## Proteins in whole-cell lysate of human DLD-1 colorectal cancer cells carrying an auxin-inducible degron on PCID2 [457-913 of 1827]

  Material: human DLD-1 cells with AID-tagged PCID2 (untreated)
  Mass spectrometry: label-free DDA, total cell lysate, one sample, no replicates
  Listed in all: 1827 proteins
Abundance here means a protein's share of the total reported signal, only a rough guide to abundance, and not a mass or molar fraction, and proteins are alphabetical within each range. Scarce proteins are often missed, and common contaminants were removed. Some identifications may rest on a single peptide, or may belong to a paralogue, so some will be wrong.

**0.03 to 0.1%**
  3-ketoacyl-CoA thiolase, peroxisomal (ACAA1)
  Very long-chain specific acyl-CoA dehydrogenase, mitochondrial (ACADVL)
  Apoptotic chromatin condensation inducer in the nucleus (ACIN1)
  Alpha-actinin-1 (ACTN1)
  Apoptosis-inducing factor 1, mitochondrial (AIFM1)
  Aminoacyl tRNA synthase complex-interacting multifunctional protein 1 (AIMP1)
  Alpha-aminoadipic semialdehyde dehydrogenase (ALDH7A1)
  Acidic leucine-rich nuclear phosphoprotein 32 family member B (ANP32B)
  Coatomer subunit delta (ARCN1)
  Actin-related protein 2/3 complex subunit 3 (ARPC3)
  V-type proton ATPase catalytic subunit A (ATP6V1A)
  BAG family molecular chaperone regulator 2 (BAG2)
  Bcl-2-associated transcription factor 1 (BCLAF1)
  Chloride intracellular channel protein 4 (CLIC4)
  CCHC-type zinc finger nucleic acid binding protein (CNBP)
  Coatomer subunit beta (COPB1)
  Coronin-1A (CORO1A)
  Coronin-1B (CORO1B)
  Quinone oxidoreductase (CRYZ)
  NADH-cytochrome b5 reductase 3 (CYB5R3)
  DAZ-associated protein 1 (DAZAP1)
  Dynactin subunit 2 (DCTN2)
  ATP-dependent RNA helicase DDX3X (DDX3X)
  Probable ATP-dependent RNA helicase DDX46 (DDX46)
  Protein DEK (DEK)
  H/ACA ribonucleoprotein complex subunit DKC1 (DKC1)
  Dihydrolipoyl dehydrogenase, mitochondrial (DLD)
  Dihydrolipoyllysine-residue succinyltransferase component of 2-oxoglutarate dehydrogenase complex, mitochondrial (DLST)
  DnaJ homolog subfamily B member 1 (DNAJB1)
  Cytoplasmic dynein 1 intermediate chain 2 (DYNC1I2)
  Eukaryotic translation initiation factor 2A (EIF2A)
  Eukaryotic translation initiation factor 3 subunit D (EIF3D)
  Eukaryotic translation initiation factor 4 gamma 2 (EIF4G2)
  Eukaryotic peptide chain release factor subunit 1 (ETF1)
  Phenylalanine--tRNA ligase alpha subunit (FARSA)
  Peptidyl-prolyl cis-trans isomerase FKBP3 (FKBP3)
  Far upstream element-binding protein 3 (FUBP3)
  Gelsolin (GSN)
  Eukaryotic peptide chain release factor GTP-binding subunit ERF3A (GSPT1)
  Trifunctional enzyme subunit beta, mitochondrial (HADHB)
  Hepatoma-derived growth factor (HDGF)
  High mobility group protein HMG-I/HMG-Y (HMGA1)
  High mobility group protein B3 (HMGB3)
  Integrin alpha-6 (ITGA6)
  Kinectin (KTN1)
  LIM domain and actin-binding protein 1 (LIMA1)
  Protein ERGIC-53 (LMAN1)
  Exosome RNA helicase MTR4 (MTREX)
  Unconventional myosin-Ib (MYO1B)
  Na(+)/H(+) exchange regulatory cofactor NHE-RF1 (NHERF1)
  Protein Niban 2 (NIBAN2)
  Nucleolar protein 56 (NOP56)
  Nucleolar protein 58 (NOP58)
  RNA cytosine C(5)-methyltransferase NSUN2 (NSUN2)
  5'-nucleotidase (NT5E)
  Polyadenylate-binding protein 4 (PABPC4)
  ATP-dependent 6-phosphofructokinase, platelet type (PFKP)
  Plastin-3 (PLS3)
  Serine/threonine-protein phosphatase PP1-beta catalytic subunit (PPP1CB)
  Protein arginine N-methyltransferase 1 (PRMT1)
  Proteasome subunit alpha type-7 (PSMA7)
  26S proteasome regulatory subunit 4 (PSMC1)
  26S proteasome non-ATPase regulatory subunit 14 (PSMD14)
  26S proteasome non-ATPase regulatory subunit 4 (PSMD4)
  Pyrroline-5-carboxylate reductase 1, mitochondrial (PYCR1)
  RNA-binding protein Raly (RALY)
  Histone-binding protein RBBP4 (RBBP4)
  Replication protein A 70 kDa DNA-binding subunit (RPA1)
  Large ribosomal subunit protein eL21 (RPL21)
  Ubiquitin-ribosomal protein eS31 fusion protein (RPS27A)
  SAP domain-containing ribonucleoprotein (SARNP)
  Splicing factor 3A subunit 3 (SF3A3)
  Splicing factor 3B subunit 2 (SF3B2)
  S-phase kinase-associated protein 1 (SKP1)
  ADP/ATP translocase 3 (SLC25A6)
  Structural maintenance of chromosomes protein 4 (SMC4)
  Small nuclear ribonucleoprotein Sm D3 (SNRPD3)
  Small nuclear ribonucleoprotein F (SNRPF)
  Signal recognition particle 14 kDa protein (SRP14)
  Signal recognition particle receptor subunit alpha (SRPRA)
  Serine/arginine-rich splicing factor 9 (SRSF9)
  Translocon-associated protein subunit delta (SSR4)
  Signal transducer and activator of transcription 1-alpha/beta (STAT1)
  Treacle protein (TCOF1)
  Tight junction protein 2 (TJP2)
  DNA topoisomerase 1 (TOP1)
  DNA topoisomerase 2-alpha (TOP2A)
  Nucleoprotein TPR (TPR)
  Tubulin beta-3 chain (TUBB3)
  Thioredoxin-like protein 1 (TXNL1)
  SUMO-conjugating enzyme UBC9 (UBE2I)
  Vesicle-associated membrane protein-associated protein B/C (VAPB)
  Non-selective voltage-gated ion channel VDAC3 (VDAC3)

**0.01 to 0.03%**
  ATP-binding cassette sub-family D member 3 (ABCD3)
  ATP-binding cassette sub-family F member 1 (ABCF1)
  Actin-like protein 6A (ACTL6A)
  Alpha-centractin (ACTR1A)
  Alpha-adducin (ADD1)
  Gamma-adducin (ADD3)
  Proteasomal ubiquitin receptor ADRM1 (ADRM1)
  Mitochondrial inner membrane m-AAA protease component AFG3L2 (AFG3L2)
  Aminoacyl tRNA synthase complex-interacting multifunctional protein 2 (AIMP2)
  Acidic leucine-rich nuclear phosphoprotein 32 family member E (ANP32E)
  AP-1 complex subunit beta-1 (AP1B1)
  AP-1 complex subunit gamma-1 (AP1G1)
  AP-2 complex subunit alpha-1 (AP2A1)
  AP-2 complex subunit alpha-2 (AP2A2)
  AP-2 complex subunit mu (AP2M1)
  Apoptosis inhibitor 5 (API5)
  ADP-ribosylation factor 4 (ARF4)
  Actin-related protein 2/3 complex subunit 1A (ARPC1A)
  Actin-related protein 2/3 complex subunit 2 (ARPC2)
  Actin-related protein 2/3 complex subunit 4 (ARPC4)
  Actin-related protein 2/3 complex subunit 5 (ARPC5)
  Actin-related protein 2/3 complex subunit 5-like protein (ARPC5L)
  Aspartyl/asparaginyl beta-hydroxylase (ASPH)
  ATPase family AAA domain-containing protein 3A (ATAD3A)
  ATP synthase F(1) complex subunit delta, mitochondrial (ATP5F1D)
  V-type proton ATPase subunit B, brain isoform (ATP6V1B2)
  Ataxin-2-like protein (ATXN2L)
  BAG family molecular chaperone regulator 3 (BAG3)
  Large proline-rich protein BAG6 (BAG6)
  BRCA2 and CDKN1A-interacting protein (BCCIP)
  Flavin reductase (NADPH) (BLVRB)
  Ribosome biogenesis protein BRX1 homolog (BRIX1)
  Mitotic checkpoint protein BUB3 (BUB3)
  F-actin-capping protein subunit alpha-2 (CAPZA2)
  Calpastatin (CAST)
  Chromobox protein homolog 1 (CBX1)
  Chromobox protein homolog 5 (CBX5)
  Cell division cycle and apoptosis regulator protein 1 (CCAR1)
  PAT complex subunit CCDC47 (CCDC47)
  CD2-associated protein (CD2AP)
  CD59 glycoprotein (CD59)
  Cadherin-1 (CDH1)
  Cyclin-dependent kinase 1 (CDK1)
  Cofilin-2 (CFL2)
  MICOS complex subunit MIC19 (CHCHD3)
  Chromodomain-helicase-DNA-binding protein 4 (CHD4)
  Calcium homeostasis endoplasmic reticulum protein (CHERP)
  Chromatin target of PRMT1 protein (CHTOP)
  Cold-inducible RNA-binding protein (CIRBP)
  Cytoskeleton-associated protein 5 (CKAP5)
  ATP-dependent clpX-like chaperone, mitochondrial (CLPX)
  Clathrin light chain A (CLTA)
  Calponin-3 (CNN3)
  2',3'-cyclic-nucleotide 3'-phosphodiesterase (CNP)
  Procollagen galactosyltransferase 1 (COLGALT1)
  Coatomer subunit beta' (COPB2)
  Coatomer subunit gamma-1 (COPG1)
  Cleavage and polyadenylation specificity factor subunit 6 (CPSF6)
  Cold shock domain-containing protein E1 (CSDE1)
  Casein kinase II subunit beta (CSNK2B)
  Cysteine and glycine-rich protein 1 (CSRP1)
  Cleavage stimulation factor subunit 2 (CSTF2)
  Cullin-3 (CUL3)
  Drebrin-like protein (DBNL)
  Dynactin subunit 1 (DCTN1)
  ATP-dependent RNA helicase DDX18 (DDX18)
  ATP-dependent RNA helicase DDX39A (DDX39A)
  ATP-dependent RNA helicase DDX42 (DDX42)
  Probable ATP-dependent RNA helicase DDX6 (DDX6)
  2,4-dienoyl-CoA reductase [(3E)-enoyl-CoA-producing], mitochondrial (DECR1)
  7-dehydrocholesterol reductase (DHCR7)
  Protein diaphanous homolog 1 (DIAPH1)
  Exosome complex exonuclease RRP44 (DIS3)
  Dihydrolipoyllysine-residue acetyltransferase component of pyruvate dehydrogenase complex, mitochondrial (DLAT)
  DnaJ homolog subfamily A member 2 (DNAJA2)
  DnaJ homolog subfamily A member 3, mitochondrial (DNAJA3)
  DnaJ homolog subfamily B member 11 (DNAJB11)
  DnaJ homolog subfamily C member 8 (DNAJC8)
  DnaJ homolog subfamily C member 9 (DNAJC9)
  Dynamin-1-like protein (DNM1L)
  Protein dpy-30 homolog (DPY30)
  Developmentally-regulated GTP-binding protein 1 (DRG1)
  Cytoplasmic dynein 1 light intermediate chain 1 (DYNC1LI1)
  Dynein light chain 1, cytoplasmic (DYNLL1)
  Probable rRNA-processing protein EBP2 (EBNA1BP2)
  Enhancer of mRNA-decapping protein 4 (EDC4)
  Endothelial differentiation-related factor 1 (EDF1)
  Early endosome antigen 1 (EEA1)
  Eukaryotic translation elongation factor 1 epsilon-1 (EEF1E1)
  Interferon-induced, double-stranded RNA-activated protein kinase (EIF2AK2)
  Eukaryotic translation initiation factor 2 subunit 3 (EIF2S3)
  Eukaryotic translation initiation factor 3 subunit G (EIF3G)
  Eukaryotic translation initiation factor 3 subunit J (EIF3J)
  Eukaryotic translation initiation factor 4H (EIF4H)
  Eukaryotic translation initiation factor 5A-1 (EIF5A)
  Zinc phosphodiesterase ELAC protein 2 (ELAC2)
  Elongin-B (ELOB)
  Elongin-C (ELOC)
  ER membrane protein complex subunit 1 (EMC1)
  Emerin (EMD)
  Ribosomal RNA small subunit methyltransferase NEP1 (EMG1)
  Band 4.1-like protein 2 (EPB41L2)
  RNA-binding protein EWS (EWSR1)
  Junctional adhesion molecule A (F11R)
  Protein FAM98B (FAM98B)
  Flap endonuclease 1 (FEN1)
  Four and a half LIM domains protein 2 (FHL2)
  Protein flightless-1 homolog (FLII)
  Fascin (FSCN1)
  pre-rRNA 2'-O-ribose RNA methyltransferase FTSJ3 (FTSJ3)
  RNA-binding protein FXR1 (FXR1)
  Ras GTPase-activating protein-binding protein 2 (G3BP2)
  Gamma-glutamyl hydrolase (GGH)
  Guanine nucleotide-binding protein G(i) subunit alpha-3 (GNAI3)
  Guanine nucleotide-binding protein G(I)/G(S)/G(T) subunit beta-2 (GNB2)
  Guanine nucleotide-binding protein-like 3 (GNL3)
  Glutamate-rich WD repeat-containing protein 1 (GRWD1)
  Histone H1.3 (H1-3)
  Hydroxyacyl-coenzyme A dehydrogenase, mitochondrial (HADH)
  Histidine--tRNA ligase, cytoplasmic (HARS1)
  Host cell factor 1 (HCFC1)
  HEAT repeat-containing protein 1 (HEATR1)
  Beta-hexosaminidase subunit beta (HEXB)
  Heterogeneous nuclear ribonucleoprotein H2 (HNRNPH2)
  Heterogeneous nuclear ribonucleoprotein R (HNRNPR)
  Heterogeneous nuclear ribonucleoprotein U-like protein 1 (HNRNPUL1)
  Hydroxysteroid dehydrogenase-like protein 2 (HSDL2)
  Heat shock 70 kDa protein 14 (HSPA14)
  Cation-independent mannose-6-phosphate receptor (IGF2R)
  Scaffold protein ILK (ILK)
  Integrin-linked kinase-associated serine/threonine phosphatase 2C (ILKAP)
  Inverted formin-2 (INF2)
  Importin-4 (IPO4)
  Ras GTPase-activating-like protein IQGAP1 (IQGAP1)
  Jupiter microtubule associated homolog 2 (JPT2)
  Kinesin-1 heavy chain (KIF5B)
  Importin subunit alpha-4 (KPNA3)
  Importin subunit alpha-3 (KPNA4)
  Ladinin-1 (LAD1)
  Leucine--tRNA ligase, cytoplasmic (LARS1)
  Delta(14)-sterol reductase LBR (LBR)
  Galectin-3-binding protein (LGALS3BP)
  DNA ligase 1 (LIG1)
  Vesicular integral-membrane protein VIP36 (LMAN2)
  LIM domain only protein 7 (LMO7)
  Leucine-rich repeat-containing protein 47 (LRRC47)
  Leucine-rich repeat flightless-interacting protein 1 (LRRFIP1)
  Lipolysis-stimulated lipoprotein receptor (LSR)
  Putative RNA-binding protein Luc7-like 2 (LUC7L2)
  Dolichyl-diphosphooligosaccharide--protein glycosyltransferase subunit MAGT1 (MAGT1)
  NAD-dependent malic enzyme, mitochondrial (ME2)
  Methionine aminopeptidase 1 (METAP1)
  Methionine aminopeptidase 2 (METAP2)
  Mannosyl-oligosaccharide glucosidase (MOGS)
  mRNA turnover protein 4 homolog (MRTO4)
  Monofunctional C1-tetrahydrofolate synthase, mitochondrial (MTHFD1L)
  Bifunctional methylenetetrahydrofolate dehydrogenase/cyclohydrolase, mitochondrial (MTHFD2)
  Major vault protein (MVP)
  Myb-binding protein 1A (MYBBP1A)
  Unconventional myosin-VI (MYO6)
  Condensin complex subunit 1 (NCAPD2)
  Condensin complex subunit 3 (NCAPG)
  Condensin complex subunit 2 (NCAPH)
  Nuclear cap-binding protein subunit 1 (NCBP1)
  Nck-associated protein 1 (NCKAP1)
  NADH-ubiquinone oxidoreductase 75 kDa subunit, mitochondrial (NDUFS1)
  NADH dehydrogenase [ubiquinone] flavoprotein 1, mitochondrial (NDUFV1)
  Ubiquitin-like protein NEDD8 (NEDD8)
  Glycylpeptide N-tetradecanoyltransferase 1 (NMT1)
  Nucleolar complex protein 2 homolog (NOC2L)
  28S rRNA (cytosine(4447)-C(5))-methyltransferase (NOP2)
  Nucleoplasmin-3 (NPM3)
  Vesicle-fusing ATPase (NSF)
  NSFL1 cofactor p47 (NSFL1C)
  Cleavage and polyadenylation specificity factor subunit 5 (NUDT21)
  Nuclear mitotic apparatus protein 1 (NUMA1)
  Nuclear pore complex protein Nup155 (NUP155)
  Nuclear pore complex protein Nup205 (NUP205)
  Nuclear pore membrane glycoprotein 210 (NUP210)
  Nuclear pore complex protein Nup50 (NUP50)
  Nuclear pore complex protein Nup93 (NUP93)
  2-oxoglutarate dehydrogenase complex component E1 (OGDH)
  Prolyl 4-hydroxylase subunit alpha-1 (P4HA1)
  Polyadenylate-binding protein 1 (PABPC1)
  Polyadenylate-binding protein 2 (PABPN1)
  Serine/threonine-protein kinase PAK 2 (PAK2)
  28 kDa heat- and acid-stable phosphoprotein (PDAP1)
  Protein RRP5 homolog (PDCD11)
  Pyruvate dehydrogenase E1 component subunit beta, mitochondrial (PDHB)
  Pescadillo homolog (PES1)
  Prefoldin subunit 2 (PFDN2)
  ATP-dependent 6-phosphofructokinase, liver type (PFKL)
  Serine/threonine-protein phosphatase PGAM5, mitochondrial (PGAM5)
  Plakophilin-2 (PKP2)
  Multifunctional procollagen lysine hydroxylase and glycosyltransferase LH3 (PLOD3)
  Plastin-1 (PLS1)
  Plexin-B2 (PLXNB2)
  Pinin (PNN)
  DNA-directed RNA polymerases I and III subunit RPAC1 (POLR1C)
  DNA-directed RNA polymerase II subunit RPB1 (POLR2A)
  DNA-directed RNA polymerase II subunit RPB2 (POLR2B)
  Protein phosphatase 1G (PPM1G)
  Serine/threonine-protein phosphatase 2A 55 kDa regulatory subunit B alpha isoform (PPP2R2A)
  Polyglutamine-binding protein 1 (PQBP1)
  cAMP-dependent protein kinase type I-alpha regulatory subunit (PRKAR1A)
  cAMP-dependent protein kinase type II-alpha regulatory subunit (PRKAR2A)
  Interferon-inducible double-stranded RNA-dependent protein kinase activator A (PRKRA)
  U4/U6 small nuclear ribonucleoprotein Prp4 (PRPF4)
  Pre-mRNA-processing factor 40 homolog A (PRPF40A)
  Pre-mRNA-processing factor 6 (PRPF6)
  Ribose-phosphate pyrophosphokinase 2 (PRPS2)
  PC4 and SFRS1-interacting protein (PSIP1)
  Paraspeckle component 1 (PSPC1)
  Pyrroline-5-carboxylate reductase 2 (PYCR2)
  Ras-related protein Rab-10 (RAB10)
  Ras-related protein Rab-1B (RAB1B)
  Ras-related protein Rab-2A (RAB2A)
  DNA repair protein RAD50 (RAD50)
  mRNA export factor RAE1 (RAE1)
  E3 SUMO-protein ligase RanBP2 (RANBP2)
  Pre-mRNA-splicing factor RBM22 (RBM22)
  RNA-binding protein 25 (RBM25)
  RNA-binding protein 3 (RBM3)
  RNA-binding protein 39 (RBM39)
  RNA-binding protein 8A (RBM8A)
  RNA-binding motif protein, X chromosome (RBMX)
  Radixin (RDX)
  ATP-dependent DNA helicase Q1 (RECQL)
  Replication factor C subunit 2 (RFC2)
  Replication factor C subunit 3 (RFC3)
  Replication factor C subunit 4 (RFC4)
  Transforming protein RhoA (RHOA)
  RNA-binding protein with serine-rich domain 1 (RNPS1)
  Rho-associated protein kinase 2 (ROCK2)
  Replication protein A 32 kDa subunit (RPA2)
  Replication protein A 14 kDa subunit (RPA3)
  Ribosomal protein eL22-like (RPL22L1)
  Large ribosomal subunit protein eL33 (RPL35A)
  Large ribosomal subunit protein eL43 (RPL37A)
  Small ribosomal subunit protein eS27 (RPS27)
  Ribosomal RNA processing protein 1 homolog B (RRP1B)
  Scaffold attachment factor B1 (SAFB)
  Histone deacetylase complex subunit SAP18 (SAP18)
  Spliceosome associated factor 3, U4/U6 recycling protein (SART3)
  Protein scribble homolog (SCRIB)
  Protein transport protein Sec16A (SEC16A)
  Protein transport protein Sec23A (SEC23A)
  Protein transport protein Sec23B (SEC23B)
  Protein transport protein Sec61 subunit beta (SEC61B)
  Septin-11 (SEPTIN11)
  SERPINE1 mRNA-binding protein 1 (SERBP1)
  Splicing factor 3A subunit 2 (SF3A2)
  Sphingosine-1-phosphate lyase 1 (SGPL1)
  Serine hydroxymethyltransferase, cytosolic (SHMT1)
  Monocarboxylate transporter 1 (SLC16A1)
  Large neutral amino acids transporter small subunit 1 (SLC7A5)
  SWI/SNF-related matrix-associated actin-dependent regulator of chromatin subfamily A member 5 (SMARCA5)
  SWI/SNF complex subunit SMARCC1 (SMARCC1)
  Structural maintenance of chromosomes protein 1A (SMC1A)
  Structural maintenance of chromosomes protein 3 (SMC3)
  Structural maintenance of chromosomes flexible hinge domain-containing protein 1 (SMCHD1)
  WD40 repeat-containing protein SMU1 (SMU1)
  U5 small nuclear ribonucleoprotein 40 kDa protein (SNRNP40)
  U1 small nuclear ribonucleoprotein 70 kDa (SNRNP70)
  U2 small nuclear ribonucleoprotein A' (SNRPA1)
  U1 small nuclear ribonucleoprotein C (SNRPC)
  Small nuclear ribonucleoprotein Sm D1 (SNRPD1)
  Small nuclear ribonucleoprotein E (SNRPE)
  SNW domain-containing protein 1 (SNW1)
  Protein SON (SON)
  Sequestosome-1 (SQSTM1)
  Signal recognition particle subunit SRP72 (SRP72)
  Signal recognition particle receptor subunit beta (SRPRB)
  Serine/arginine-rich splicing factor 10 (SRSF10)
  Serine/arginine-rich splicing factor 11 (SRSF11)
  Serine/arginine-rich splicing factor 2 (SRSF2)
  Serine/arginine-rich splicing factor 5 (SRSF5)
  Dolichyl-diphosphooligosaccharide--protein glycosyltransferase subunit STT3A (STT3A)
  Dolichyl-diphosphooligosaccharide--protein glycosyltransferase subunit STT3B (STT3B)
  E3 ubiquitin-protein ligase CHIP (STUB1)
  Small ubiquitin-related modifier 2 (SUMO2)
  Transcription elongation factor SPT5 (SUPT5H)
  Transcription elongation factor SPT6 (SUPT6H)
  TATA-binding protein-associated factor 2N (TAF15)
  F-box-like/WD repeat-containing protein TBL1XR1 (TBL1XR1)
  Transducin beta-like protein 3 (TBL3)
  Very-long-chain enoyl-CoA reductase (TECR)
  Mitochondrial import inner membrane translocase subunit Tim13 (TIMM13)
  Tight junction protein 1 (TJP1)
  Transmembrane protein 43 (TMEM43)
  Tropomodulin-3 (TMOD3)
  Tensin-4 (TNS4)
  Torsin-1A-interacting protein 1 (TOR1AIP1)
  Transformer-2 protein homolog alpha (TRA2A)
  E3 ubiquitin/ISG15 ligase TRIM25 (TRIM25)
  Multifunctional methyltransferase subunit TRM112-like protein (TRMT112)
  Tubulin alpha-4A chain (TUBA4A)
  Tubulin beta-6 chain (TUBB6)
  Twinfilin-1 (TWF1)
  Twinfilin-2 (TWF2)
  Splicing factor U2AF 65 kDa subunit (U2AF2)
  U2 snRNP-associated SURP motif-containing protein (U2SURP)
  Ubiquitin-associated protein 2-like (UBAP2L)
  E3 ubiquitin-protein ligase UBR4 (UBR4)
  Ubiquitin carboxyl-terminal hydrolase isozyme L5 (UCHL5)
  Ubiquitin carboxyl-terminal hydrolase 10 (USP10)
  Vasodilator-stimulated phosphoprotein (VASP)
  Ribosome biogenesis protein WDR12 (WDR12)
  WD repeat-containing protein 5 (WDR5)
  Methylosome protein WDR77 (WDR77)
  Zinc finger CCCH domain-containing protein 14 (ZC3H14)
  Zinc finger CCCH-type antiviral protein 1 (ZC3HAV1)
  DBIRD complex subunit ZNF326 (ZNF326)
  Zyxin (ZYX)

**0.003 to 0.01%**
  Peroxisomal acyl-coenzyme A oxidase 1 (ACOX1)
  AT-rich interactive domain-containing protein 1A (ARID1A)
  Endoplasmic reticulum transmembrane helix translocase (ATP13A1)
  Ribosome biogenesis protein BOP1 (BOP1)
  CCAAT/enhancer-binding protein zeta (CEBPZ)
  Cingulin (CGN)
  Casein kinase I isoform alpha (CSNK1A1)
  Beta-catenin-like protein 1 (CTNNBL1)
  Dynamin-2 (DNM2)
  Deoxynucleotidyltransferase terminal-interacting protein 2 (DNTTIP2)
  Dihydropyrimidinase-related protein 3 (DPYSL3)
  Eukaryotic translation initiation factor 4E (EIF4E)
  Constitutive coactivator of PPAR-gamma-like protein 1 (FAM120A)
  Protein FAM83H (FAM83H)
  PDZ domain-containing protein GIPC1 (GIPC1)
  General transcription factor II-I (GTF2I)
  Histone H1.0 (H1-0)
  Heterochromatin protein 1-binding protein 3 (HP1BP3)
  Integrin alpha-V (ITGAV)
  Galectin-8 (LGALS8)
  DNA ligase 3 (LIG3)
  Protein LSM12 (LSM12)
  Methylcrotonoyl-CoA carboxylase beta chain, mitochondrial (MCCC2)
  DNA mismatch repair protein Msh2 (MSH2)
  Protein LYRIC (MTDH)
  Myosin-10 (MYH10)
  RNA cytidine acetyltransferase (NAT10)
  NADH dehydrogenase [ubiquinone] iron-sulfur protein 6, mitochondrial (NDUFS6)
  H/ACA ribonucleoprotein complex subunit 2 (NHP2)
  Nuclear pore complex protein Nup133 (NUP133)
  Platelet-activating factor acetylhydrolase IB subunit beta (PAFAH1B1)
  Proline-, glutamic acid- and leucine-rich protein 1 (PELP1)
  ATP-dependent 6-phosphofructokinase, muscle type (PFKM)
  Podocalyxin (PODXL)
  Peptidyl-prolyl cis-trans isomerase H (PPIH)
  Serine/threonine-protein phosphatase PP1-alpha catalytic subunit (PPP1CA)
  Rho-related GTP-binding protein RhoG (RHOG)
  Ribosome biogenesis regulatory protein homolog (RRS1)
  Splicing factor 3B subunit 6 (SF3B6)
  Electrogenic aspartate/glutamate antiporter SLC25A13, mitochondrial (SLC25A13)
  U2 small nuclear ribonucleoprotein B'' (SNRPB2)
  Sorting nexin-3 (SNX3)
  Hsc70-interacting protein (ST13)
  Symplekin (SYMPK)
  Alpha-taxilin (TXLNA)
  Nucleolar transcription factor 1 (UBTF)
  Ubiquitin carboxyl-terminal hydrolase 7 (USP7)
  Utrophin (UTRN)
  WD repeat-containing protein 43 (WDR43)
  BUB3-interacting and GLEBS motif-containing protein ZNF207 (ZNF207)